# Alpha-2-HS-glycoprotein 2 (LOC115571884) in Sparus aurata

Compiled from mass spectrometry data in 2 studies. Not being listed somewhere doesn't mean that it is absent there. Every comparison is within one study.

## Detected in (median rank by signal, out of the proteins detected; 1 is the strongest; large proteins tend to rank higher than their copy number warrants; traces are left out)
skin mucus: no. 1500 of 3000 (1 study)

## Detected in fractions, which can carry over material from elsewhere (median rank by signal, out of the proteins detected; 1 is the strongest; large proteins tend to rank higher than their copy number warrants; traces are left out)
blood plasma, depleted of abundant proteins: no. 27 of 210 (1 study)
blood plasma, depleted of abundant proteins (Sparus aurata with Sparicotyle chrysophrii): no. 32 of 210 (1 study)